## Proteins co-purifying with GFP-Eps8 lacking its capping region versus GFP alone in mouse CAD cells

Mouse CAD neuronal cells were transfected with a GFP-tagged Eps8 variant lacking its actin-capping region, or with cytosolic GFP alone. After 1 h in DMSO, the cells were lysed and GFP-trap beads pulled down the bait together with its binding partners. Wild-type Eps8 caps actin filament barbed ends and bundles filaments; removing the capping region separates these activities.

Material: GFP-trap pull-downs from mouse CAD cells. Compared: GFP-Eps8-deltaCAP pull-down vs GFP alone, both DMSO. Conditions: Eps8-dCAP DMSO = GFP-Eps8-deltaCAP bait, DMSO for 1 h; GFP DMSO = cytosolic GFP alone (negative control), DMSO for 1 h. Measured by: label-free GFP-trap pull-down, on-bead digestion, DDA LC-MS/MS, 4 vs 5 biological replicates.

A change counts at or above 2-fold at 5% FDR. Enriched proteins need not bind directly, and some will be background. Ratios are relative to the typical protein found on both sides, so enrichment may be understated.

Of 440 proteins tested, 17 were enriched.

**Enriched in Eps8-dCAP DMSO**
* Myo5a, Unconventional myosin-Va [Q99104] | 550×, 4/4 agree
* Eps8, Epidermal growth factor receptor kinase substrate 8 [Q08509] | 320×, 4/4 agree
* Myh10, Myosin-10 [Q61879] | 73×, 4/4 agree
* Myl12a, Myosin, light chain 12A, regulatory, non-sarcomeric [Q6ZWQ9] | 65×, 4/4 agree
* Myh9, Myosin-9 [Q8VDD5] | 27×, 4/4 agree
* Myl6, Myosin light polypeptide 6 [Q60605] | 17×, 4/4 agree
* Myl12b, Myosin regulatory light chain 12B [Q3THE2] | 13×, 3/3 agree
* Actg1, Actin, cytoplasmic 2 [P63260] | 12×, 4/4 agree

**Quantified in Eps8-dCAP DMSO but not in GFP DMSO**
* Myo1c, Unconventional myosin-Ic [Q9WTI7] | 4/4 replicates
* Gsn, Gelsolin [P13020] | 4/4 replicates
* Tmod3, Tropomodulin-3 [Q9JHJ0] | 4/4 replicates
* Tpm1, Tropomyosin alpha-1 chain [G5E8R2] | 4/4 replicates
* Nap1l1, Nucleosome assembly protein 1-like 1 [P28656] | 4/4 replicates
* Fbxw11, F-box/WD repeat-containing protein 11 [Q5SRY7] | 4/4 replicates
* Arpc2, Actin-related protein 2/3 complex subunit 2 [Q9CVB6] | 4/4 replicates
* Rmdn3, Regulator of microtubule dynamics protein 3 [Q3UJU9] | 4/4 replicates
* Arpc1a, Actin-related protein 2/3 complex subunit 1A [Q9R0Q6] | 4/4 replicates

Non-muscle myosin II chains and myosin-Va top the enriched proteins, followed by actin, gelsolin, tropomodulin-3, tropomyosin-1 and Arp2/3 subunits. Thus the capping-deficient form still assembles with much of the actomyosin network, although many of these partners may bind through actin rather than directly.